Title: Drosophila melanogaster Ca[2+] channel Muscle-specific alpha2/delta subunit, isoform A (Ca-Ma2d)

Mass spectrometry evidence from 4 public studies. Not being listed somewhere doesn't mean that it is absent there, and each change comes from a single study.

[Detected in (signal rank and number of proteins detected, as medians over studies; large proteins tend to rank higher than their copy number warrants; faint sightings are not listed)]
flight muscle	rank 1500 of 2200 (1 study)
head	rank 3500 of 5800 (2 studies, 3100 to 3800)

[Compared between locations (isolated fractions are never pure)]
Drosophila melanogaster | jump muscle vs flight muscle | 3.6× higher (n=2)